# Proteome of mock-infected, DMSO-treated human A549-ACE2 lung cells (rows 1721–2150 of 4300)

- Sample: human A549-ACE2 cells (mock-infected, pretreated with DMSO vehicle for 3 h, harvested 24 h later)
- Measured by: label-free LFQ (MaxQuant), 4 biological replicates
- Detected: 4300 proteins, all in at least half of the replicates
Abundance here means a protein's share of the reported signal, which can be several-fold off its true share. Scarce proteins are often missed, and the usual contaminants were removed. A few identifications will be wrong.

gene_name	share (ppm)	found_in
TM9SF3	53	4/4
AP3D1	53	4/4
POLDIP3	53	4/4
NDUFA10	53	4/4
PBDC1	53	4/4
ACAD9	53	4/4
ARF6	53	4/4
METTL16	53	4/4
MRPL39	53	4/4
S100P	53	4/4
EIF2B2	52	4/4
HSBP1	52	4/4
WDR43	52	4/4
GNS	52	4/4
MSH3	52	4/4
GOLGA2	52	4/4
LSM12	52	4/4
MFF	52	4/4
EIF2B3	52	4/4
TYMS	52	4/4
PWP1	52	4/4
POLD1	52	4/4
FAM114A1	52	4/4
LSS	52	4/4
NUDCD2	52	4/4
EMC2	52	4/4
SKIC8	52	4/4
FAM107B	52	4/4
ARF5	52	4/4
COPS7B	52	4/4
POP1	51	4/4
IMPA1	51	4/4
S100A16	51	4/4
XPO7	51	4/4
PGM3	51	4/4
MVD	51	4/4
SEC23B	51	4/4
CUTA	51	4/4
DUSP3	51	4/4
MPRIP	51	4/4
HACD3	51	4/4
YY1	51	4/4
METAP1	51	4/4
ZPR1	51	4/4
EEF1E1	51	4/4
VTA1	51	4/4
GIGYF2	51	4/4
RBM10	51	4/4
PTPN23	50	4/4
LYPLA2	50	4/4
VPS18	50	4/4
GPC1	50	4/4
DPM1	50	4/4
FAHD1	50	4/4
MAP2K1	50	4/4
PDHX	50	4/4
PYM1	50	4/4
SMARCE1	50	4/4
TTLL12	50	4/4
PRXL2A	50	4/4
ABHD10	50	4/4
CPT2	50	4/4
SEC61A1/SEC61A2	50	4/4
XPO5	50	4/4
RAVER1	50	4/4
HAT1	49	4/4
TBL2	49	4/4
PRRC1	49	4/4
SNX3	49	4/4
RHEB	49	4/4
WDR11	49	4/4
TRIR	49	4/4
EPN1	49	4/4
GAR1	49	3/4
MARCKSL1	49	4/4
RACGAP1	49	4/4
ATP6V0D1	49	4/4
ATOX1	49	4/4
NDRG1	49	4/4
SH2D4A	49	4/4
DDX39A	49	4/4
SUMO1	49	4/4
PTK2	49	4/4
CPOX	49	4/4
SCARB2	49	4/4
PTPRF	49	4/4
FKBP9	49	4/4
NLRP2	49	4/4
PIP4K2C	49	4/4
PAWR	49	4/4
LMCD1	48	4/4
WDR44	48	4/4
QNG1	48	4/4
TMCO1	48	4/4
PFDN4	48	4/4
TFB2M	48	4/4
EHD4	48	4/4
CRK	48	4/4
HMBS	48	4/4
FAM136A	48	4/4
FAM98B	48	4/4
PFKFB3	48	4/4
TMEM214	48	4/4
DFFA	48	4/4
VPS13C	48	4/4
AHCTF1	48	4/4
MRPS9	48	4/4
LIN7C	48	4/4
CUL3	48	4/4
SLC4A2	48	4/4
STIM1	48	4/4
CEMIP2	48	4/4
TFAM	47	4/4
TIMM8A	47	4/4
RAB18	47	4/4
CUX1	47	4/4
TNS4	47	4/4
NOSIP	47	4/4
GLRX	47	4/4
COPG2	47	4/4
ACSS2	47	4/4
NT5DC1	47	4/4
TBL1XR1	47	4/4
ATP5ME	47	4/4
CUL4A	47	4/4
UBLCP1	47	4/4
EXOSC8	47	4/4
SFXN3	47	4/4
HEXIM1	47	4/4
NUDCD1	47	4/4
GAA	46	4/4
CYB5A	46	3/4
SHMT1	46	4/4
RUFY1	46	4/4
CLPB	46	4/4
RAP1GDS1	46	4/4
IGBP1	46	4/4
CD99L2	46	3/4
PTPN1	46	4/4
ACOX1	46	4/4
PDCL3	46	4/4
FMNL1	46	4/4
NDUFB9	46	4/4
SUPT6H	46	4/4
PTBP3	46	4/4
PPP4R2	46	4/4
PPP1CB	46	4/4
EXOSC6	46	4/4
SMARCA1	46	4/4
PPP4R3A	46	4/4
COL18A1	46	4/4
YTHDF2	46	4/4
YARS2	46	4/4
POLR2E	45	4/4
POLR1G	45	4/4
NOL6	45	4/4
MALT1	45	4/4
ADD1	45	4/4
ATP6V1H	45	4/4
RIC8A	45	4/4
CHCHD2/CHCHD2P9	45	4/4
ECHDC1	45	4/4
MPST	45	4/4
CRAT	45	4/4
SHC1	45	4/4
NKRF	45	4/4
RAP2B	45	4/4
CTNNA2	45	4/4
PRPS2	45	4/4
RTN1	45	4/4
BMS1	45	4/4
NDUFS4	45	4/4
SPATS2L	45	4/4
GSK3A	45	4/4
GMFB	45	4/4
TSR1	44	4/4
THOC1	44	4/4
APP	44	4/4
VRK1	44	4/4
MRPL9	44	4/4
MRPL1	44	4/4
LAMTOR1	44	4/4
NOC3L	44	4/4
HEBP2	44	4/4
UTRN	44	4/4
GPKOW	44	4/4
EXOC4	44	4/4
TRMT5	44	4/4
TIMM9	44	4/4
BPNT1	44	4/4
GALNT7	44	4/4
RANBP3	44	4/4
ILVBL	44	4/4
UQCR10	44	4/4
CIRBP	44	4/4
HERC4	44	4/4
LRRFIP2	43	4/4
NPM3	43	4/4
CDS2	43	4/4
RPRD2	43	4/4
NUP35	43	4/4
PALS1	43	4/4
NUDT1	43	4/4
NUBP1	43	4/4
NCOR2	43	4/4
LIMS1	43	4/4
SLC25A10	43	4/4
MBNL1	43	4/4
ENOPH1	43	4/4
MICU1	43	4/4
ARL6IP5	43	4/4
PRMT3	43	4/4
MBOAT7	43	4/4
CHCHD4	43	4/4
BYSL	43	4/4
CSNK2B	43	4/4
HMGCL	43	4/4
CD9	43	4/4
RCN2	43	4/4
ACSL1	43	4/4
VIPAS39	43	4/4
PSMF1	42	4/4
TTC1	42	4/4
UBFD1	42	4/4
KGD4	42	4/4
DHX16	42	4/4
RBM27	42	4/4
BOD1L1	42	4/4
OGA	42	4/4
PUS7	42	4/4
XPOT	42	4/4
ADRM1	42	4/4
TDRD7	42	4/4
RAB3GAP2	42	4/4
GAPVD1	42	4/4
CSNK2A2	42	4/4
PPP2R5D	42	4/4
SYMPK	42	4/4
UBQLN2	42	4/4
SCAF11	42	4/4
C8orf33	42	4/4
ARL2	42	4/4
CD46	42	4/4
PRPF4	42	4/4
PTGR2	42	4/4
NCOA5	42	4/4
CAVIN2	41	4/4
PPP1R10	41	4/4
TMEM245	41	4/4
AKAP13	41	4/4
TMEM33	41	4/4
POLE3	41	4/4
ATP6V0A1	41	4/4
UBA3	41	4/4
IQGAP3	41	4/4
TRMT6	41	4/4
WASHC5	41	4/4
GNG5	41	3/4
PAXX	41	4/4
CDC42BPB	41	4/4
SRPK1	41	4/4
ATXN2	41	4/4
KDM3B	41	4/4
COMT	41	4/4
BIN1	41	4/4
PPP1R7	41	4/4
MVK	41	4/4
PITPNB	41	4/4
PYCR2	41	4/4
WDHD1	41	4/4
MRPL43	41	4/4
UTP18	40	4/4
PLPBP	40	4/4
HCCS	40	4/4
GINS3	40	4/4
NOB1	40	4/4
HIP1R	40	4/4
PUM1	40	4/4
STAMBP	40	4/4
SKIC3	40	4/4
METTL1	40	4/4
PUM3	40	4/4
RABGAP1	40	4/4
HSPB8	40	4/4
SLC4A1AP	40	4/4
TBC1D5	40	4/4
KIF2A	40	4/4
UBE2O	40	4/4
FAF1	40	4/4
LSM6	40	4/4
NDUFV3	40	4/4
NFU1	39	4/4
SPART	39	4/4
SEC24B	39	4/4
NDUFA8	39	4/4
PGK2	39	3/4
MRPL53	39	4/4
PRKAA1	39	4/4
EPS8	39	4/4
BLMH	39	4/4
ARFGAP2	39	4/4
ERGIC3	39	4/4
NOC2L	39	4/4
BIRC6	39	4/4
TES	39	4/4
DYNLL2	39	4/4
UBE2C	39	4/4
FKBP5	39	4/4
APOL2	39	4/4
IRGQ	39	4/4
HBS1L	39	4/4
ATP13A1	39	4/4
LSM8	39	4/4
CD151	39	4/4
MMS19	39	4/4
DHCR24	39	4/4
PTPN12	39	4/4
GOLGA5	39	4/4
PNPO	38	4/4
MIA3	38	4/4
MTOR	38	4/4
QSOX2	38	4/4
SQLE	38	4/4
TERF2IP	38	4/4
YKT6	38	4/4
GGT1/GGT3P/GGT2P	38	4/4
LAS1L	38	4/4
SRSF11	38	4/4
FOXK1	38	4/4
MYADM	38	4/4
ECI2	38	4/4
CTSA	38	4/4
NDUFA5	38	4/4
OXA1L	38	4/4
CHLSN	38	4/4
AIP	38	4/4
TMEM109	38	4/4
ZNRD2	38	4/4
KPNA1	38	4/4
MRPL24	38	4/4
CLNS1A	38	4/4
MOB1A/MOB1B	38	4/4
TRIP13	38	4/4
TST	38	4/4
AKR7A2	38	4/4
RBMS2	38	4/4
MRPS2	38	4/4
YTHDC2	38	4/4
NOP16	38	4/4
OCIAD2	38	4/4
THUMPD3	38	4/4
PTPRJ	38	4/4
TAX1BP1	37	4/4
LSM2	37	4/4
SWAP70	37	4/4
COPZ1	37	4/4
BACC1	37	4/4
CNOT9	37	4/4
NHP2	37	4/4
ZMPSTE24	37	4/4
LPCAT1	37	4/4
GNA13	37	4/4
DNAJC1	37	4/4
CERS2	37	4/4
SLC27A2	37	4/4
RPL37A	37	4/4
MRPS7	37	4/4
TMEM106B	37	4/4
EIF2B4	37	4/4
PPCS	37	4/4
SEC63	37	4/4
PALS2	37	4/4
NFS1	37	4/4
CYP24A1	37	4/4
NMES1	37	4/4
CCS	37	4/4
FN1	37	4/4
TACO1	37	4/4
FMR1	37	4/4
IFT27	37	4/4
TBL3	37	4/4
WBP2	37	4/4
UTP15	37	4/4
RDH14	37	4/4
STAU2	36	4/4
FHL1	36	4/4
SNX17	36	4/4
TOMM5	36	4/4
PHF6	36	4/4
DDAH2	36	4/4
MRPL13	36	4/4
TMEM126A	36	4/4
SETD3	36	4/4
UCK2	36	4/4
CWF19L1	36	4/4
VTI1B	36	4/4
EXOC8	36	4/4
MRPL38	36	4/4
POLR1C	36	4/4
PVR	36	4/4
GOLM1	36	4/4
GALM	36	4/4
BRD4	36	4/4
MGME1	36	4/4
NDUFB3	36	4/4
NDUFA7	36	4/4
PAPSS2	36	4/4
SEPTIN8	35	4/4
MRPL44	35	4/4
OXLD1	35	4/4
LIG1	35	4/4
NDUFA6	35	4/4
CHTOP	35	4/4
FAR1	35	4/4
CDC123	35	4/4
SPCS2	35	4/4
PI4K2A	35	4/4
SLC16A1	35	3/4
SARS2	35	4/4
CFDP1	35	4/4
STRN	35	4/4
MTX2	35	4/4
PCYT1A	35	4/4
THOC3	35	4/4
CLASP1	35	4/4
MCU	35	4/4
ERCC6L	35	4/4
SPAG7	35	4/4
CIP2A	35	4/4
SMAD2	35	4/4